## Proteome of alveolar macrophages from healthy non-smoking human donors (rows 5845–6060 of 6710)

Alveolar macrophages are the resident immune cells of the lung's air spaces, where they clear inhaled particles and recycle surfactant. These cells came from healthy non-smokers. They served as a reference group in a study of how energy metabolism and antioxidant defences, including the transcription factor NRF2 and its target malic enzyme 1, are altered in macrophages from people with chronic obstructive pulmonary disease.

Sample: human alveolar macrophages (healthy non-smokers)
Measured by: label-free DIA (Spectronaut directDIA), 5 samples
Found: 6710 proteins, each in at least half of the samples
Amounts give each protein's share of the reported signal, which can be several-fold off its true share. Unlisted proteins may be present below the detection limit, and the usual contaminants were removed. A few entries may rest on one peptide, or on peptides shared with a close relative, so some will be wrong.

rank	gene	share (ppm)	seen in
5845	SPHK2	0.64	5/5
5846	SLC44A4	0.64	5/5
5847	ITGA3	0.63	4/5
5848	IGHG4	0.63	5/5
5849	TRIM29	0.63	3/5
5850	SDE2	0.63	5/5
5851	FMO5	0.63	5/5
5852	PPCDC	0.63	5/5
5853	NUDT1	0.63	5/5
5854	RAB38	0.63	5/5
5855	GMEB1	0.62	5/5
5856	SLC2A1	0.62	5/5
5857	NACC2	0.62	5/5
5858	MMP12	0.62	5/5
5859	TNIP2	0.62	5/5
5860	SECISBP2L	0.62	5/5
5861	GPX3	0.62	4/5
5862	HIDE1	0.61	5/5
5863	FPGS	0.61	5/5
5864	DTNB	0.61	5/5
5865	PPM1L	0.61	5/5
5866	GTPBP2	0.61	5/5
5867	DOP1A	0.61	5/5
5868	VEZF1	0.61	5/5
5869	GAS2L1	0.61	5/5
5870	GIMAP7	0.61	5/5
5871	AKAP5	0.61	5/5
5872	SECTM1	0.6	5/5
5873	FTO	0.6	5/5
5874	TAOK2	0.6	5/5
5875	NDUFAF8	0.6	5/5
5876	WDSUB1	0.6	5/5
5877	RPP40	0.6	5/5
5878	IFT52	0.6	4/5
5879	SLC12A2	0.6	5/5
5880	IGHV1-69D/IGHV1-3/IGHV1-69/…	0.6	5/5
5881	RPL37	0.6	5/5
5882	RUFY2	0.59	5/5
5883	APOC2	0.59	4/5
5884	TRPM4	0.59	5/5
5885	ALKBH5	0.59	5/5
5886	NME9	0.59	5/5
5887	USP32	0.59	5/5
5888	BAD	0.59	5/5
5889	ITFG2	0.59	5/5
5890	AK7	0.59	5/5
5891	MGAT5	0.59	5/5
5892	RNF181	0.59	4/5
5893	UBAP2	0.59	5/5
5894	RRM1	0.59	5/5
5895	PTPN7	0.59	5/5
5896	ARHGEF12	0.59	5/5
5897	METTL16	0.58	5/5
5898	CEBPZOS	0.58	5/5
5899	PSD3	0.58	5/5
5900	CASK	0.58	5/5
5901	CDK5RAP1	0.58	5/5
5902	INPP1	0.58	5/5
5903	ST14	0.58	5/5
5904	SPP1	0.58	5/5
5905	TNNI1	0.58	4/5
5906	TRIM13	0.57	5/5
5907	RAP1GAP2	0.57	5/5
5908	ANKRD17	0.57	5/5
5909	AAMDC	0.57	4/5
5910	CDC42SE1	0.57	5/5
5911	TRUB1	0.57	5/5
5912	MAP3K2	0.57	5/5
5913	COL8A1	0.57	5/5
5914	ST3GAL6	0.57	5/5
5915	BPGM	0.56	4/5
5916	PICK1	0.56	5/5
5917	CD22	0.56	5/5
5918	PXMP2	0.56	5/5
5919	ATG12	0.56	5/5
5920	STMN3	0.56	5/5
5921	MADD	0.56	5/5
5922	SERPINA5	0.55	5/5
5923	SLC1A3	0.55	5/5
5924	ATG13	0.55	5/5
5925	GNPDA2	0.55	4/5
5926	METTL15	0.55	5/5
5927	GON7	0.55	4/5
5928	CCNL1	0.55	5/5
5929	CAMK1	0.55	5/5
5930	JMJD7	0.55	5/5
5931	TIMP3	0.55	5/5
5932	PPFIBP1	0.54	4/5
5933	TIMP1	0.54	3/5
5934	CYB5R4	0.54	4/5
5935	BRD2	0.54	5/5
5936	MED24	0.54	5/5
5937	PAAF1	0.54	5/5
5938	INTS12	0.54	5/5
5939	ORMDL3	0.53	5/5
5940	CDC42EP3	0.53	4/5
5941	CFAP52	0.53	3/5
5942	ICOS	0.53	4/5
5943	MELTF	0.53	5/5
5944	ZFAND2B	0.53	5/5
5945	ADAP2	0.53	4/5
5946	TMEM51	0.53	5/5
5947	LRRC75A	0.53	5/5
5948	ITGB8	0.52	5/5
5949	NOB1	0.52	5/5
5950	TIAM1	0.52	5/5
5951	LHFPL2	0.52	4/5
5952	ZYG11B	0.52	5/5
5953	ITGB7	0.51	5/5
5954	FBXO45	0.51	5/5
5955	MPZL2	0.51	5/5
5956	NUDT12	0.51	3/5
5957	C9orf78	0.51	5/5
5958	DAP	0.51	5/5
5959	TJP1	0.51	5/5
5960	SLC39A8	0.51	5/5
5961	NUS1	0.51	5/5
5962	AGFG2	0.51	5/5
5963	ERCC4	0.5	5/5
5964	AKT2	0.5	5/5
5965	RASA3	0.5	5/5
5966	SLC2A13	0.5	5/5
5967	IGFALS	0.5	5/5
5968	CEBPA	0.5	5/5
5969	RNF123	0.5	5/5
5970	SLC4A7	0.5	5/5
5971	GANC	0.5	5/5
5972	PALM2AKAP2	0.5	5/5
5973	TAF5	0.5	5/5
5974	POMK	0.49	4/5
5975	MBD4	0.49	5/5
5976	BRK1	0.49	5/5
5977	DNALI1	0.49	5/5
5978	LLGL1	0.49	5/5
5979	GNA12	0.49	5/5
5980	BHLHE41	0.49	5/5
5981	TDP2	0.49	4/5
5982	ALOX15B	0.48	3/5
5983	NUP42	0.48	5/5
5984	PEX6	0.48	5/5
5985	VAMP5	0.48	4/5
5986	DHX32	0.48	5/5
5987	PTPN22	0.48	5/5
5988	CYHR1	0.48	5/5
5989	MIER1	0.48	5/5
5990	SMIM26	0.48	5/5
5991	PPAT	0.48	4/5
5992	WASH6P	0.48	5/5
5993	AGT	0.48	5/5
5994	ATG101	0.48	5/5
5995	ANK1	0.47	5/5
5996	CLIC6	0.47	5/5
5997	ZNRD2	0.47	5/5
5998	RAB23	0.47	3/5
5999	BPTF	0.47	5/5
6000	EHMT2	0.47	5/5
6001	TLCD4	0.47	5/5
6002	HERC2	0.47	5/5
6003	SUPT3H	0.47	5/5
6004	MB21D2	0.47	5/5
6005	SLC39A1	0.47	5/5
6006	ADGRE1	0.47	5/5
6007	UTP11	0.47	5/5
6008	IMPA2	0.47	5/5
6009	LRSAM1	0.46	5/5
6010	DNAJC17	0.46	5/5
6011	MTG2	0.46	5/5
6012	GPR174	0.46	5/5
6013	UBP1	0.46	5/5
6014	TMEM219	0.46	5/5
6015	CTSF	0.46	4/5
6016	SDHAF1	0.46	5/5
6017	DHX37	0.45	5/5
6018	PADI4	0.45	5/5
6019	F11	0.45	5/5
6020	KCNQ1	0.45	4/5
6021	B4GAT1	0.45	5/5
6022	PLEKHA1	0.45	4/5
6023	CNRIP1	0.45	5/5
6024	ZNRF2	0.44	5/5
6025	PRKAB2	0.44	5/5
6026	AKAP7	0.44	5/5
6027	ADCY3	0.44	5/5
6028	SMG7	0.44	5/5
6029	KIAA1191	0.44	5/5
6030	COX16	0.44	5/5
6031	S1PR2	0.44	3/5
6032	MED12	0.44	5/5
6033	S100A12	0.44	4/5
6034	RAB3IL1	0.44	5/5
6035	CLCN6	0.44	5/5
6036	TCP11L1	0.44	5/5
6037	MICALL2	0.44	5/5
6038	PUSL1	0.44	5/5
6039	TSPAN4	0.44	5/5
6040	IGHV4-28	0.44	4/5
6041	UBE2H	0.44	5/5
6042	POLG2	0.43	5/5
6043	C2orf69	0.43	5/5
6044	CDKAL1	0.43	5/5
6045	RAB37	0.43	5/5
6046	BMI1	0.43	5/5
6047	PDXP	0.43	5/5
6048	FAM76B	0.43	3/5
6049	NBEAL1	0.43	5/5
6050	CD163L1	0.43	4/5
6051	PDSS1	0.42	5/5
6052	LYRM9	0.42	4/5
6053	CRIP2	0.42	5/5
6054	ADAM8	0.42	4/5
6055	BAZ2A	0.42	5/5
6056	SIPA1L2	0.42	5/5
6057	CEP83	0.42	5/5
6058	KPTN	0.42	5/5
6059	FAIM	0.42	4/5
6060	ZNF428	0.42	5/5